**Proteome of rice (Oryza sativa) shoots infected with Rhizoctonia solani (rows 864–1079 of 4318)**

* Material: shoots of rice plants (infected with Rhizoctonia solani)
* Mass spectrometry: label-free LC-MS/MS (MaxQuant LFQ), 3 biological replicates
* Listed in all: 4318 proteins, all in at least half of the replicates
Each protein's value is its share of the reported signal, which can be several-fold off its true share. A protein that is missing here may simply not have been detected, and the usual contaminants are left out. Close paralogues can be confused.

| rank | gene | protein | amount (%) |
| --- | --- | --- | --- |
| 864 | LOC_Os03g18454 | Gamma interferon inducible lysosomal thiol reductase family protein, expressed | 0.019 |
| 865 | Os05g0176000 | Os05g0176000 protein | 0.019 |
| 866 | Os10g0415600 | Acylamino-acid-releasing enzyme 1 | 0.019 |
| 867 | SSI2 | Stearoyl-[acyl-carrier-protein] 9-desaturase 2, chloroplastic | 0.019 |
| 868 | Os04g0688100 | Peroxidase | 0.019 |
| 869 | Os01g0260700 | Os01g0260700 protein | 0.019 |
| 870 | Os03g0131900 | Probable signal recognition particle 43 kDa protein, chloroplastic | 0.019 |
| 871 | LOC_Os03g01910 | Nascent polypeptide-associated complex subunit beta | 0.018 |
| 872 | Os02g0710900 | Os02g0710900 protein | 0.018 |
| 873 | Os06g0730600 | Prolyl endopeptidase | 0.018 |
| 874 | Os07g0575100 | Os07g0575100 protein | 0.018 |
| 875 | Os05g0227700 | Eukaryotic translation initiation factor 3 subunit L | 0.018 |
| 876 | coxVb | Cytochrome c oxidase subunit Vb | 0.018 |
| 877 | Os12g0183300 | 3'(2'),5'-bisphosphate nucleotidase | 0.018 |
| 878 | Os07g0539400 | Os07g0539400 protein | 0.018 |
| 879 | Os04g0409200 | Os04g0409200 protein | 0.018 |
| 880 | LOC_Os12g37650 | Expressed protein | 0.018 |
| 881 | Os04g0605900 | Os04g0605900 protein | 0.018 |
| 882 | LOC_Os12g08170 | Dihydrolipoamide acetyltransferase component of pyruvate dehydrogenase complex | 0.018 |
| 883 | Os04g0611200 | Os04g0611200 protein | 0.018 |
| 884 | ARP4 | Actin-related protein 4 | 0.018 |
| 885 | DCD1 | D-cysteine desulfhydrase 1, mitochondrial | 0.018 |
| 886 | Os11g0484000 | Probable bifunctional methylthioribulose-1-phosphate dehydratase/enolase-phosphatase E1 | 0.018 |
| 887 | Os08g0559200 | 40S ribosomal protein S25 | 0.018 |
| 888 | PPOX1 | Protoporphyrinogen oxidase, chloroplastic | 0.018 |
| 889 | RACK1B | Small ribosomal subunit protein RACK1y | 0.018 |
| 890 | Os07g0637400 | Os07g0637400 protein | 0.018 |
| 891 | LOC_Os11g24610 | 60S ribosomal protein L38, putative, expressed | 0.018 |
| 892 | PRXIIF | Peroxiredoxin-2F, mitochondrial | 0.018 |
| 893 | URA6 | UMP-CMP kinase 3 | 0.018 |
| 894 | AOC | Allene oxide cyclase, chloroplastic | 0.018 |
| 895 | Os07g0636000 | Os07g0636000 protein | 0.018 |
| 896 | LOC_Os03g04260 | glutathione transferase | 0.018 |
| 897 | Os08g0321000 | Os08g0321000 protein | 0.018 |
| 898 | PAP2 | Probable plastid-lipid-associated protein 2, chloroplastic | 0.018 |
| 899 | Os04g0643100 | Os04g0643100 protein | 0.018 |
| 900 | OsASL1 | Argininosuccinate lyase | 0.018 |
| 901 | LOC_Os10g28120 | Chitinase 1, putative, expressed | 0.018 |
| 902 | BGLU30 | Beta-glucosidase 30 | 0.018 |
| 903 | Os01g0102700 | Os01g0102700 protein | 0.018 |
| 904 | Os01g0953600 | Probable NADPH:quinone oxidoreductase 1 | 0.017 |
| 905 | LOC_Os03g56280 | Malate dehydrogenase | 0.017 |
| 906 | LOC_Os10g36760 | Os10g0511400 protein | 0.017 |
| 907 | LOC_Os03g14990 | Chorismate synthase | 0.017 |
| 908 | Os04g0105700 | Os04g0105700 protein | 0.017 |
| 909 | Os05g0151400 | Os05g0151400 protein | 0.017 |
| 910 | Os01g0685800 | ATP synthase subunit beta | 0.017 |
| 911 | Os05g0536400 | Os05g0536400 protein | 0.017 |
| 912 | AGPL1 | Glucose-1-phosphate adenylyltransferase large subunit 1, chloroplastic/amyloplastic | 0.017 |
| 913 | Os08g0359500 | Uncharacterized protein Os08g0359500 | 0.017 |
| 914 | Os01g0253300 | Importin subunit alpha-1a | 0.017 |
| 915 | KMK0024M20.9 | Os06g0156600 protein | 0.017 |
| 916 | FAAH | Fatty acid amide hydrolase | 0.017 |
| 917 | Os07g0107300 | Dirigent protein | 0.017 |
| 918 | Os07g0549700 | Probable V-type proton ATPase subunit H | 0.017 |
| 919 | ALDH5F1 | Succinate-semialdehyde dehydrogenase, mitochondrial | 0.017 |
| 920 | Os06g0232200 | fructokinase | 0.017 |
| 921 | CPA | N-carbamoylputrescine amidase | 0.017 |
| 922 | PSAH | Photosystem I reaction center subunit VI, chloroplastic | 0.017 |
| 923 | Os08g0156800 | Os08g0156800 protein | 0.017 |
| 924 | Os07g0586200 | Os07g0586200 protein | 0.017 |
| 925 | Os01g0144100 | Os01g0144100 protein | 0.017 |
| 926 | LOC_Os03g61990 | Os03g0836200 protein | 0.017 |
| 927 | Os01g0653800 | Os01g0653800 protein | 0.017 |
| 928 | OsRPN12 | 26S proteasome regulatory particle non-ATPase subunit12 | 0.017 |
| 929 | P0044F08.16 | Os01g0125800 protein | 0.017 |
| 930 | LOC_Os12g35570 | Tryptophan--tRNA ligase, cytoplasmic | 0.017 |
| 931 | Os06g0663800 | peptidylprolyl isomerase | 0.017 |
| 932 | Os11g0275500 | Os11g0275500 protein | 0.017 |
| 933 | LOC_Os12g05430 | 60S ribosomal protein L26-1, putative, expressed | 0.017 |
| 934 | Os08g0475400 | Os08g0475400 protein | 0.017 |
| 935 | Os04g0679100 | Clathrin light chain 1 | 0.017 |
| 936 | Os06g0676700 | alpha-glucosidase | 0.017 |
| 937 | VDAC3 | Mitochondrial outer membrane protein porin 3 | 0.017 |
| 938 | Os05g0163300 | Os05g0163300 protein | 0.017 |
| 939 | Os06g0632200 | tryptophan synthase | 0.016 |
| 940 | Os02g0634700 | Carboxypeptidase | 0.016 |
| 941 | Os02g0169900 | Inositol-1-monophosphatase | 0.016 |
| 942 | RBP-L | RNA-binding protein L | 0.016 |
| 943 | GLO5 | Glycolate oxidase 5 | 0.016 |
| 944 | Os05g0382900 | Annexin | 0.016 |
| 945 | Os02g0146600 | Eukaryotic initiation factor 4A-3 | 0.016 |
| 946 | Os11g0539800 | Xaa-Pro aminopeptidase | 0.016 |
| 947 | GME-2 | GDP-mannose 3,5-epimerase 2 | 0.016 |
| 948 | AGPL3 | Glucose-1-phosphate adenylyltransferase large subunit 3, chloroplastic/amyloplastic | 0.016 |
| 949 | CLPC2 | Chaperone protein ClpC2, chloroplastic | 0.016 |
| 950 | Os02g0448400 | Os02g0448400 protein | 0.016 |
| 951 | Os07g0124500 | Eukaryotic translation initiation factor 3 subunit C | 0.016 |
| 952 | Os04g0129500 | Os04g0129500 protein | 0.016 |
| 953 | NANMT1 | Nicotinate N-methyltransferase 1 | 0.016 |
| 954 | clpP | ATP-dependent Clp protease proteolytic subunit | 0.016 |
| 955 | 24K23.3 | glucose-6-phosphate 1-epimerase | 0.016 |
| 956 | Os03g0216600 | Probable glucan 1,3-alpha-glucosidase | 0.016 |
| 957 | Os01g0673600 | Os01g0673600 protein | 0.016 |
| 958 | Os07g0695800 | 2-oxoglutarate dehydrogenase, mitochondrial | 0.016 |
| 959 | UXS-5 | UDP-glucuronate decarboxylase | 0.016 |
| 960 | Os05g0517500 | folate gamma-glutamyl hydrolase | 0.016 |
| 961 | GDH2 | Glutamate dehydrogenase 2, mitochondrial | 0.016 |
| 962 | Os04g0127300 | Os04g0127300 protein | 0.016 |
| 963 | DAHPS2 | Phospho-2-dehydro-3-deoxyheptonate aldolase 2, chloroplastic | 0.016 |
| 964 | Os03g0790900 | Probable aldehyde oxidase 2 | 0.016 |
| 965 | Os01g0655800 | Long-chain-fatty-acid--CoA ligase | 0.016 |
| 966 | LOC_Os03g56800 | Inosine-5'-monophosphate dehydrogenase | 0.016 |
| 967 | Os06g0218600 | Os06g0218600 protein | 0.016 |
| 968 | Os02g0664000 | Glutathione peroxidase | 0.016 |
| 969 | THF1 | Protein THYLAKOID FORMATION1, chloroplastic | 0.016 |
| 970 | CINV1 | Cytosolic invertase 1 | 0.016 |
| 971 | Os04g0412200 | Ferredoxin | 0.016 |
| 972 | Os07g0148900 | Photosystem I reaction center subunit psaK, chloroplastic | 0.016 |
| 973 | Os02g0788400 | Eukaryotic translation initiation factor 3 subunit G | 0.016 |
| 974 | Os06g0308300 | Os06g0308300 protein | 0.016 |
| 975 | Os03g0158200 | DEAD-box ATP-dependent RNA helicase 38 | 0.016 |
| 976 | Os09g0567366 | Os09g0567366 protein | 0.016 |
| 977 | PDX11/PDX12 | Probable pyridoxal 5'-phosphate synthase subunit PDX1.1 | 0.016 |
| 978 | Os04g0513000 | Os04g0513000 protein | 0.016 |
| 979 | LOC_Os03g13800 | NHP2-like protein 1, putative, expressed | 0.016 |
| 980 | RPN7 | 26S proteasome non-ATPase regulatory subunit 6 | 0.015 |
| 981 | Os02g0221500 | Os02g0221500 protein | 0.015 |
| 982 | Os04g0430700 | Os04g0430700 protein | 0.015 |
| 983 | CAD2 | Cinnamyl alcohol dehydrogenase 2 | 0.015 |
| 984 | MTK1/MTK2 | Methylthioribose kinase 1 | 0.015 |
| 985 | Os09g0407950 | Os09g0407950 protein | 0.015 |
| 986 | SBE1 | 1,4-alpha-glucan-branching enzyme, chloroplastic/amyloplastic | 0.015 |
| 987 | Os05g0415700 | Beta-hexosaminidase | 0.015 |
| 988 | ACT7 | Actin-7 | 0.015 |
| 989 | LOC_Os11g05050 | Os11g0147800 protein | 0.015 |
| 990 | Os03g0694000/Os03g0693900/Os03g0693800 | Germin-like protein 3-6 | 0.015 |
| 991 | Os03g0859600 | Os03g0859600 protein | 0.015 |
| 992 | LOC_Os03g13540 | Purple acid phosphatase | 0.015 |
| 993 | Os03g0227000 | Coatomer subunit gamma-1 | 0.015 |
| 994 | Os04g0447600 | Os04g0447600 protein | 0.015 |
| 995 | OSL2 | Gamma-aminobutyrate transaminase 1, mitochondrial | 0.015 |
| 996 | BGLU27 | Beta-glucosidase 27 | 0.015 |
| 997 | Os04g0620700 | Nucleolin 2 | 0.015 |
| 998 | Os02g0307000 | Os02g0307000 protein | 0.015 |
| 999 | Os05g0558900 | phenylalanine--tRNA ligase | 0.015 |
| 1000 | Os07g0617800 | alanine transaminase | 0.015 |
| 1001 | Os06g0179000 | Os06g0179000 protein | 0.015 |
| 1002 | Os04g0518100 | Phenylalanine ammonia-lyase | 0.015 |
| 1003 | LOC_Os03g51080 | Glutamate decarboxylase | 0.015 |
| 1004 | Os05g0508300 | Os05g0508300 protein | 0.015 |
| 1005 | Os02g0175600 | Os02g0175600 protein | 0.015 |
| 1006 | LOC_Os03g49580 | Eukaryotic peptide chain release factor subunit 1-2, putative, expressed | 0.015 |
| 1007 | LOC_Os03g02960 | Nascent polypeptide-associated complex alpha subunit, putative, expressed | 0.015 |
| 1008 | Os02g0576700 | NAP1-related protein 2 | 0.015 |
| 1009 | OSJNBb0004A17.4 | OSJNBb0004A17.4 protein | 0.015 |
| 1010 | Os02g0232400 | Citrate synthase | 0.015 |
| 1011 | Os05g0150800 | Os05g0150800 protein | 0.015 |
| 1012 | LOC_Os03g17000 | UDP-glucose 4,6-dehydratase | 0.015 |
| 1013 | Os07g0640200 | Xylulose kinase | 0.015 |
| 1014 | PMM | Phosphomannomutase | 0.015 |
| 1015 | COA1 | tricin synthase | 0.015 |
| 1016 | CARA | Carbamoyl phosphate synthase small chain, chloroplastic | 0.015 |
| 1017 | Os03g0255100 | Beta-galactosidase 6 | 0.015 |
| 1018 | Os01g0708100 | Glycylpeptide N-tetradecanoyltransferase | 0.014 |
| 1019 | SDH2-1 | Succinate dehydrogenase [ubiquinone] iron-sulfur subunit 1, mitochondrial | 0.014 |
| 1020 | Os04g0483500 | Os04g0483500 protein | 0.014 |
| 1021 | GEP | Probable glutamyl endopeptidase, chloroplastic | 0.014 |
| 1022 | Os02g0209000 | Putative coatomer subunit beta'-3 | 0.014 |
| 1023 | LOC_Os03g02260 | 70 kDa heat shock protein | 0.014 |
| 1024 | Os08g0375400 | Dirigent protein | 0.014 |
| 1025 | Aldh2a | Mitochondrial aldehyde dehydrogenase ALDH2a | 0.014 |
| 1026 | Os05g0501700 | Os05g0501700 protein | 0.014 |
| 1027 | orfB | H(+)-transporting two-sector ATPase | 0.014 |
| 1028 | LOC_Os03g62370 | Os03g0840200 protein | 0.014 |
| 1029 | CLPB2 | Chaperone protein ClpB2, chloroplastic | 0.014 |
| 1030 | RBOHB | Respiratory burst oxidase homolog protein B | 0.014 |
| 1031 | BSK3 | Probable serine/threonine-protein kinase BSK3 | 0.014 |
| 1032 | LOC_Os03g41510 | Os03g0611200 protein | 0.014 |
| 1033 | Os04g0602500 | Pectin acetylesterase | 0.014 |
| 1034 | Os11g0562100 | Terpene cyclase/mutase family member | 0.014 |
| 1035 | LOC_Os12g08770 | Photosystem I reaction center subunit N, chloroplastic | 0.014 |
| 1036 | Os02g0725100 | Os02g0725100 protein | 0.014 |
| 1037 | Os06g0705100 | Os06g0705100 protein | 0.014 |
| 1038 | Os02g0687900 | Os02g0687900 protein | 0.014 |
| 1039 | Os01g0338000 | Os01g0338000 protein | 0.014 |
| 1040 | PP2A2 | Serine/threonine-protein phosphatase PP2A-2 catalytic subunit | 0.014 |
| 1041 | LOC_Os10g31810 | Expressed protein | 0.014 |
| 1042 | CPR1 | NADPH--cytochrome P450 reductase 1 | 0.014 |
| 1043 | Os01g0106300 | Os01g0106300 protein | 0.014 |
| 1044 | Os06g0731800 | Clathrin light chain 2 | 0.014 |
| 1045 | Os05g0541900 | Os05g0541900 protein | 0.014 |
| 1046 | ALS1 | Acetolactate synthase 1, chloroplastic | 0.014 |
| 1047 | LOC_Os03g19930 | Adenylosuccinate lyase | 0.014 |
| 1048 | Os01g0660300 | Pyruvate kinase | 0.014 |
| 1049 | Os12g0568800 | Os12g0568800 protein | 0.014 |
| 1050 | PDIL1-4 | Protein disulfide isomerase-like 1-4 | 0.014 |
| 1051 | CYN | Cyanate hydratase | 0.014 |
| 1052 | LOC_Os03g20300 | Glucose-6-phosphate 1-dehydrogenase | 0.014 |
| 1053 | Os05g0501300 | NAD(P)H dehydrogenase (quinone) | 0.014 |
| 1054 | EIF4A3A/EIF4A3B | Eukaryotic initiation factor 4A-III homolog A | 0.014 |
| 1055 | Os01g0799900 | Os01g0799900 protein | 0.014 |
| 1056 | LOC_Os12g39860 | adenine phosphoribosyltransferase | 0.014 |
| 1057 | Os05g0494000 | Os05g0494000 protein | 0.014 |
| 1058 | TUBB8 | Tubulin beta-8 chain | 0.014 |
| 1059 | Os01g0667200 | persulfide dioxygenase | 0.014 |
| 1060 | LOC_Os03g16690 | Os03g0274000 protein | 0.014 |
| 1061 | DAPF | Diaminopimelate epimerase, chloroplastic | 0.014 |
| 1062 | Os01g0681900 | Glutamate synthase 1 [NADH], chloroplastic | 0.014 |
| 1063 | Os02g0822600 | Large ribosomal subunit protein bL9c | 0.014 |
| 1064 | LOC_Os10g18340 | Expressed protein | 0.014 |
| 1065 | Os06g0697000 | Xyloglucan endotransglucosylase/hydrolase | 0.014 |
| 1066 | Os06g0133900 | 3-phosphoshikimate 1-carboxyvinyltransferase | 0.013 |
| 1067 | VTE1 | Probable tocopherol cyclase, chloroplastic | 0.013 |
| 1068 | KIN14L | Kinesin-like protein KIN-14L | 0.013 |
| 1069 | LOC_Os03g11570 | Os03g0214600 protein | 0.013 |
| 1070 | Os06g0264300 | Ubiquitin receptor RAD23 | 0.013 |
| 1071 | Os03g0112101 | Os03g0112101 protein | 0.013 |
| 1072 | petB | Cytochrome b6 | 0.013 |
| 1073 | Os05g0132100 | 4-coumarate--CoA ligase | 0.013 |
| 1074 | BIP131 | Proton pump-interactor BIP131 | 0.013 |
| 1075 | ARD2 | Acireductone dioxygenase 2 | 0.013 |
| 1076 | Os09g0453800 | Os09g0453800 protein | 0.013 |
| 1077 | Os02g0637000 | Putative ripening-related protein 2 | 0.013 |
| 1078 | LOC_Os10g08930 | 40S ribosomal protein S20, putative, expressed | 0.013 |
| 1079 | Os08g0541400 | peptidylprolyl isomerase | 0.013 |